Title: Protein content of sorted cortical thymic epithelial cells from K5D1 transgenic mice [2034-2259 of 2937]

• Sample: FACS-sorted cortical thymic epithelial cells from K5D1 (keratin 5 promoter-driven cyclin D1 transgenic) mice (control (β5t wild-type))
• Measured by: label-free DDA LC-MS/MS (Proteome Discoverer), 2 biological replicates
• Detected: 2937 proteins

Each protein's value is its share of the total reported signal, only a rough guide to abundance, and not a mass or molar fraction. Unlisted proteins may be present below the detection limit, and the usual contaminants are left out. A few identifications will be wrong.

2034. Tsg101, Tumor susceptibility gene 101 protein — 16 ppm
2035. Hpcal1, Hippocalcin-like protein 1 — 15 ppm
2036. Cemip2, Cell surface hyaluronidase — 15 ppm
2037. Acot2, Acyl-coenzyme A thioesterase 2, mitochondrial — 15 ppm
2038. Cyth2, Cytohesin-2 — 15 ppm
2039. Rab33b, Ras-related protein Rab-33B — 15 ppm
2040. Spcs2, Signal peptidase complex subunit 2 — 15 ppm
2041. Rbmx, RNA-binding motif protein, X chromosome — 15 ppm
2042. Rock2, Rho-associated protein kinase 2 — 15 ppm
2043. Nup43, Nucleoporin Nup43 — 15 ppm
2044. Pum1, Pumilio homolog 1 — 15 ppm
2045. Fdps, Farnesyl pyrophosphate synthase — 15 ppm
2046. Rassf2, Ras association domain-containing protein 2 — 15 ppm
2047. Gsdmd, Gasdermin-D — 15 ppm
2048. Prkca, Protein kinase C alpha type — 15 ppm
2049. Exosc5, Exosome complex component RRP46 — 15 ppm
2050. Nt5c, 5'(3')-deoxyribonucleotidase, cytosolic type — 15 ppm
2051. Stat6, Signal transducer and transcription activator 6 — 15 ppm
2052. Irf2bpl, Probable E3 ubiquitin-protein ligase IRF2BPL — 15 ppm
2053. Sec11a, Signal peptidase complex catalytic subunit SEC11A — 15 ppm
2054. Acat2, Acetyl-CoA acetyltransferase, cytosolic — 15 ppm
2055. Wrnip1, ATPase WRNIP1 — 15 ppm
2056. Mcts1, Malignant T-cell-amplified sequence 1 — 15 ppm
2057. Six1, Homeobox protein SIX1 — 15 ppm
2058. Ca14, Carbonic anhydrase 14 — 15 ppm
2059. Cds1, Phosphatidate cytidylyltransferase 1 — 15 ppm
2060. Cdk2, Cyclin-dependent kinase 2 — 15 ppm
2061. Zranb2, Zinc finger Ran-binding domain-containing protein 2 — 15 ppm
2062. Emc2, ER membrane protein complex subunit 2 — 15 ppm
2063. Pkp4, Plakophilin-4 — 15 ppm
2064. Ncstn, Nicastrin — 15 ppm
2065. Ncoa5, Nuclear receptor coactivator 5 — 15 ppm
2066. Nt5dc3, 5'-nucleotidase domain-containing protein 3 — 15 ppm
2067. Stam2, Signal transducing adapter molecule 2 — 15 ppm
2068. Renbp, N-acylglucosamine 2-epimerase — 15 ppm
2069. Poglut1, Protein O-glucosyltransferase 1 — 15 ppm
2070. Ptgr2, Prostaglandin reductase 2 — 15 ppm
2071. Prpf38a, Pre-mRNA-splicing factor 38A — 15 ppm
2072. Ifih1, Interferon-induced helicase C domain-containing protein 1 — 14 ppm
2073. Nolc1, Nucleolar and coiled-body phosphoprotein 1 — 14 ppm
2074. Atg7, Ubiquitin-like modifier-activating enzyme ATG7 — 14 ppm
2075. Gstz1, Maleylacetoacetate isomerase — 14 ppm
2076. Parvb, Beta-parvin — 14 ppm
2077. Alg2, Alpha-1,3/1,6-mannosyltransferase ALG2 — 14 ppm
2078. Slc36a1, Proton-coupled amino acid transporter 1 — 14 ppm
2079. Thoc2, THO complex subunit 2 — 14 ppm
2080. Praf2, PRA1 family protein 2 — 14 ppm
2081. Ano6, Anoctamin-6 — 14 ppm
2082. Foxk1, Forkhead box protein K1 — 14 ppm
2083. Rabggta, Geranylgeranyl transferase type-2 subunit alpha — 14 ppm
2084. Apoo, MICOS complex subunit Mic26 — 14 ppm
2085. Misp, Mitotic interactor and substrate of PLK1 — 14 ppm
2086. Ociad1, OCIA domain-containing protein 1 — 14 ppm
2087. Eif2ak2, Interferon-induced, double-stranded RNA-activated protein kinase — 14 ppm
2088. Tpk1, Thiamine pyrophosphokinase 1 — 14 ppm
2089. Gk5, Glycerol kinase 5 — 14 ppm
2090. Prkaca, cAMP-dependent protein kinase catalytic subunit alpha — 14 ppm
2091. Eipr1, EARP and GARP complex-interacting protein 1 — 14 ppm
2092. Arl6ip1, ADP-ribosylation factor-like protein 6-interacting protein 1 — 14 ppm
2093. Rab12, Ras-related protein Rab-12 — 14 ppm
2094. Rps29, Small ribosomal subunit protein uS14 — 14 ppm
2095. Slc1a3, Excitatory amino acid transporter 1 — 14 ppm
2096. Rps19, Small ribosomal subunit protein eS19 — 14 ppm
2097. Adhfe1, Hydroxyacid-oxoacid transhydrogenase, mitochondrial — 14 ppm
2098. Des, Desmin — 14 ppm
2099. Brix1, Ribosome biogenesis protein BRX1 homolog — 14 ppm
2100. Trappc11, Trafficking protein particle complex subunit 11 — 14 ppm
2101. Gmppa, Mannose-1-phosphate guanylyltransferase regulatory subunit alpha — 14 ppm
2102. RtcA, RNA 3'-terminal phosphate cyclase — 14 ppm
2103. Ap1s1, AP-1 complex subunit sigma-1A — 14 ppm
2104. Vac14, Protein VAC14 homolog — 14 ppm
2105. Dis3, Exosome complex exonuclease RRP44 — 14 ppm
2106. Man2c1, Alpha-mannosidase 2C1 — 14 ppm
2107. Acox1, Peroxisomal acyl-coenzyme A oxidase 1 — 13 ppm
2108. Trappc5, Trafficking protein particle complex subunit 5 — 13 ppm
2109. Trip12, E3 ubiquitin-protein ligase TRIP12 — 13 ppm
2110. Cr1l, Complement component receptor 1-like protein — 13 ppm
2111. Tmem167a, Protein kish-A — 13 ppm
2112. Nfib, Nuclear factor 1 B-type — 13 ppm
2113. Stim1, Stromal interaction molecule 1 — 13 ppm
2114. Afg3l2, Mitochondrial inner membrane m-AAA protease component AFG3L2 — 13 ppm
2115. Igbp1, Immunoglobulin-binding protein 1 — 13 ppm
2116. Mbnl3, Muscleblind-like protein 3 — 13 ppm
2117. Sirt2, NAD-dependent protein deacetylase sirtuin-2 — 13 ppm
2118. Ybx3, Y-box-binding protein 3 — 13 ppm
2119. Stambp, STAM-binding protein — 13 ppm
2120. Csnk2a2, Casein kinase II subunit alpha' — 13 ppm
2121. Yif1b, Protein YIF1B — 13 ppm
2122. Rela, Transcription factor p65 — 13 ppm
2123. Uap1l1, UDP-N-acetylhexosamine pyrophosphorylase-like protein 1 — 13 ppm
2124. Ighg2b, Immunoglobulin heavy constant gamma 2B — 13 ppm
2125. Tbk1, Serine/threonine-protein kinase TBK1 — 13 ppm
2126. Trim47, E3 ubiquitin-protein ligase TRIM47 — 13 ppm
2127. Slc25a22, Mitochondrial glutamate carrier 1 — 13 ppm
2128. Adam10, Disintegrin and metalloproteinase domain-containing protein 10 — 13 ppm
2129. Tmem176b, Transmembrane protein 176B — 13 ppm
2130. Fermt1, Fermitin family homolog 1 — 13 ppm
2131. Ubxn7, UBX domain-containing protein 7 — 13 ppm
2132. Ctf1, Cardiotrophin-1 — 13 ppm
2133. Hspbp1, Hsp70-binding protein 1 — 13 ppm
2134. Rbbp5, Retinoblastoma-binding protein 5 — 13 ppm
2135. Fuom, Fucose mutarotase — 13 ppm
2136. Txndc12, Thioredoxin domain-containing protein 12 — 13 ppm
2137. Kif2a, Kinesin-like protein KIF2A — 13 ppm
2138. Ubp1, Upstream-binding protein 1 — 13 ppm
2139. Gak, Cyclin-G-associated kinase — 13 ppm
2140. Psmg4, Proteasome assembly chaperone 4 — 13 ppm
2141. Serbp1, SERPINE1 mRNA-binding protein 1 — 13 ppm
2142. Vkorc1l1, Vitamin K epoxide reductase complex subunit 1-like protein 1 — 13 ppm
2143. Yipf3, Protein YIPF3 — 13 ppm
2144. Cryz, Quinone oxidoreductase — 13 ppm
2145. Nrf1, Nuclear respiratory factor 1 — 13 ppm
2146. Slco2a1, Solute carrier organic anion transporter family member 2A1 — 13 ppm
2147. Mdp1, Magnesium-dependent phosphatase 1 — 13 ppm
2148. Rac3, Ras-related C3 botulinum toxin substrate 3 — 13 ppm
2149. Colgalt1, Procollagen galactosyltransferase 1 — 13 ppm
2150. Clpx, ATP-dependent clpX-like chaperone, mitochondrial — 13 ppm
2151. Bdh1, D-beta-hydroxybutyrate dehydrogenase, mitochondrial — 13 ppm
2152. Ppp4r2, Serine/threonine-protein phosphatase 4 regulatory subunit 2 — 13 ppm
2153. Scyl2, SCY1-like protein 2 — 13 ppm
2154. Tmco1, Calcium load-activated calcium channel — 13 ppm
2155. Bcl2l13, Bcl-2-like protein 13 — 13 ppm
2156. Mtnd5, NADH-ubiquinone oxidoreductase chain 5 — 13 ppm
2157. Snx3, Sorting nexin-3 — 13 ppm
2158. Hdgfl2, Hepatoma-derived growth factor-related protein 2 — 12 ppm
2159. Arfgef1, Brefeldin A-inhibited guanine nucleotide-exchange protein 1 — 12 ppm
2160. Polr2e, DNA-directed RNA polymerases I, II, and III subunit RPABC1 — 12 ppm
2161. Cpsf2, Cleavage and polyadenylation specificity factor subunit 2 — 12 ppm
2162. Fam91a1, Protein FAM91A1 — 12 ppm
2163. Kif21a, Kinesin-like protein KIF21A — 12 ppm
2164. Slc44a1, Choline transporter-like protein 1 — 12 ppm
2165. Scfd2, Sec1 family domain-containing protein 2 — 12 ppm
2166. Tradd, Tumor necrosis factor receptor type 1-associated DEATH domain protein — 12 ppm
2167. Nnt, NAD(P) transhydrogenase, mitochondrial — 12 ppm
2168. Coq9, Ubiquinone biosynthesis protein COQ9, mitochondrial — 12 ppm
2169. Pofut2, GDP-fucose protein O-fucosyltransferase 2 — 12 ppm
2170. Mreg, Melanoregulin — 12 ppm
2171. Oas3, 2'-5'-oligoadenylate synthase 3 — 12 ppm
2172. Lsp1, Lymphocyte-specific protein 1 — 12 ppm
2173. Ctps2, CTP synthase 2 — 12 ppm
2174. Ufm1, Ubiquitin-fold modifier 1 — 12 ppm
2175. Akap8, A-kinase anchor protein 8 — 12 ppm
2176. Lpar1, Lysophosphatidic acid receptor 1 — 12 ppm
2177. Cd2ap, CD2-associated protein — 12 ppm
2178. Wdr11, WD repeat-containing protein 11 — 12 ppm
2179. Tsnax, Translin-associated protein X — 12 ppm
2180. Luc7l, Putative RNA-binding protein Luc7-like 1 — 12 ppm
2181. Os9, Protein OS-9 — 12 ppm
2182. Acss1, Acetyl-coenzyme A synthetase 2-like, mitochondrial — 12 ppm
2183. Mfap1a, Microfibrillar-associated protein 1A — 12 ppm
2184. Pgam5, Serine/threonine-protein phosphatase PGAM5, mitochondrial — 12 ppm
2185. Acbd5, Acyl-CoA-binding domain-containing protein 5 — 12 ppm
2186. Tm9sf4, Transmembrane 9 superfamily member 4 — 12 ppm
2187. Atp6v1c1, V-type proton ATPase subunit C 1 — 12 ppm
2188. Map3k20, Mitogen-activated protein kinase kinase kinase 20 — 12 ppm
2189. Prkra, Interferon-inducible double-stranded RNA-dependent protein kinase activator A — 12 ppm
2190. Tmem30a, Cell cycle control protein 50A — 12 ppm
2191. Mmgt1, ER membrane protein complex subunit 5 — 12 ppm
2192. Micu2, Calcium uptake protein 2, mitochondrial — 12 ppm
2193. Rp2, Protein XRP2 — 11 ppm
2194. Tor3a, Torsin-3A — 11 ppm
2195. Cyria, CYFIP-related Rac1 interactor A — 11 ppm
2196. Plekha6, Pleckstrin homology domain-containing family A member 6 — 11 ppm
2197. Pld3, 5'-3' exonuclease PLD3 — 11 ppm
2198. Eif2b5, Translation initiation factor eIF2B subunit epsilon — 11 ppm
2199. Snx29, Sorting nexin-29 — 11 ppm
2200. Agpat4, 1-acyl-sn-glycerol-3-phosphate acyltransferase delta — 11 ppm
2201. Rrm1, Ribonucleoside-diphosphate reductase large subunit — 11 ppm
2202. Psmg3, Proteasome assembly chaperone 3 — 11 ppm
2203. Itpr3, Inositol 1,4,5-trisphosphate-gated calcium channel ITPR3 — 11 ppm
2204. Lhpp, Phospholysine phosphohistidine inorganic pyrophosphate phosphatase — 11 ppm
2205. Nfu1, NFU1 iron-sulfur cluster scaffold homolog, mitochondrial — 11 ppm
2206. Gbp3, Guanylate-binding protein 3 — 11 ppm
2207. Trappc6b, Trafficking protein particle complex subunit 6B — 11 ppm
2208. Ddx41, Probable ATP-dependent RNA helicase DDX41 — 11 ppm
2209. Nrbp1, Nuclear receptor-binding protein — 11 ppm
2210. Fto, Alpha-ketoglutarate-dependent dioxygenase FTO — 11 ppm
2211. Tbc1d2b, TBC1 domain family member 2B — 11 ppm
2212. Cul2, Cullin-2 — 11 ppm
2213. Ctsz, Cathepsin Z — 11 ppm
2214. Mapkapk2, MAP kinase-activated protein kinase 2 — 11 ppm
2215. Igf2bp2, Insulin-like growth factor 2 mRNA-binding protein 2 — 11 ppm
2216. Pycr2, Pyrroline-5-carboxylate reductase 2 — 11 ppm
2217. Rel, Proto-oncogene c-Rel — 11 ppm
2218. Akr1e2, 1,5-anhydro-D-fructose reductase — 11 ppm
2219. Pip4p1, Type 1 phosphatidylinositol 4,5-bisphosphate 4-phosphatase — 11 ppm
2220. Rps6ka4, Ribosomal protein S6 kinase alpha-4 — 11 ppm
2221. Vps25, Vacuolar protein-sorting-associated protein 25 — 11 ppm
2222. Gosr1, Golgi SNAP receptor complex member 1 — 11 ppm
2223. Bnip1, Vesicle transport protein SEC20 — 11 ppm
2224. Cdc73, Parafibromin — 11 ppm
2225. Chmp4b, Charged multivesicular body protein 4b — 11 ppm
2226. Gsk3a, Glycogen synthase kinase-3 alpha — 11 ppm
2227. Ssbp1, Single-stranded DNA-binding protein, mitochondrial — 11 ppm
2228. Gusb, Beta-glucuronidase — 11 ppm
2229. Strn4, Striatin-4 — 11 ppm
2230. Znf512, Zinc finger protein 512 — 11 ppm
2231. Wdr12, Ribosome biogenesis protein WDR12 — 11 ppm
2232. Chdh, Choline dehydrogenase, mitochondrial — 11 ppm
2233. Map1lc3b, Microtubule-associated protein 1 light chain 3 beta — 11 ppm
2234. H2-Q7, H-2 class I histocompatibility antigen, Q7 alpha chain — 11 ppm
2235. Nxf1, Nuclear RNA export factor 1 — 11 ppm
2236. Adpgk, ADP-dependent glucokinase — 11 ppm
2237. Rps24, Small ribosomal subunit protein eS24 — 11 ppm
2238. Sar1b, Small COPII coat GTPase SAR1B — 11 ppm
2239. Cbx1, Chromobox protein homolog 1 — 11 ppm
2240. Cdk5, Cyclin-dependent kinase 5 — 11 ppm
2241. Psme3, Proteasome activator complex subunit 3 — 11 ppm
2242. Atp6v0c, V-type proton ATPase 16 kDa proteolipid subunit c — 10 ppm
2243. Pm20d1, N-fatty-acyl-amino acid synthase/hydrolase PM20D1 — 10 ppm
2244. Spryd4, SPRY domain-containing protein 4 — 10 ppm
2245. Srbd1, S1 RNA-binding domain-containing protein 1 — 10 ppm
2246. Nherf1, Na(+)/H(+) exchange regulatory cofactor NHE-RF1 — 10 ppm
2247. Rbm4b, RNA-binding protein 4B — 10 ppm
2248. Osbpl10, Oxysterol-binding protein-related protein 10 — 10 ppm
2249. Nadk2, NAD kinase 2, mitochondrial — 10 ppm
2250. Wdr18, WD repeat-containing protein 18 — 10 ppm
2251. Nck2, Cytoplasmic protein NCK2 — 10 ppm
2252. Rimoc1, RAB7A-interacting MON1-CCZ1 complex subunit 1 — 10 ppm
2253. Trappc1, Trafficking protein particle complex subunit 1 — 10 ppm
2254. Cd83, CD83 antigen — 10 ppm
2255. Scamp3, Secretory carrier-associated membrane protein 3 — 10 ppm
2256. Acaa1b, 3-ketoacyl-CoA thiolase B, peroxisomal — 10 ppm
2257. Casp7, Caspase-7 — 10 ppm
2258. Urod, Uroporphyrinogen decarboxylase — 10 ppm
2259. Pitpna, Phosphatidylinositol transfer protein alpha isoform — 10 ppm